igdb-2 (Ig-like and fibronectin type-III domain-containing protein 2), Caenorhabditis elegans [O18023]

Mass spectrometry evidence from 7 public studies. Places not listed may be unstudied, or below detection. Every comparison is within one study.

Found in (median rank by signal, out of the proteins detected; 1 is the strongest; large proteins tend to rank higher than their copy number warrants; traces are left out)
whole organism	#1900 of 3400 (2 studies, 1500 to 2300)
L4 larva	#2600 of 6000 (1 study)
whole body	#2800 of 5800 (2 studies, 2700 to 3000)
whole animal	#3400 of 6000 (1 study)

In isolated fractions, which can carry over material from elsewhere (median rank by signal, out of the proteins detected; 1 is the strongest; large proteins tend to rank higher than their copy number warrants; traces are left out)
L4 larva, mitochondria	#1300 of 5900 (1 study)

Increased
whole Caenorhabditis elegans worms | ufd-3 mutant vs wild type | 1.8-fold (n=3)
whole adult C. elegans worms | day 5 vs day 1 of adulthood, wild type | 1.6-fold (n=4)
whole adult C. elegans worms | day 15 vs day 1 of adulthood, wild type | 1.8-fold (n=4)
whole adult Caenorhabditis elegans worms fed E. coli HT115 | adult day 12 vs adult day 2, both control RNAi | 2-fold (n=5)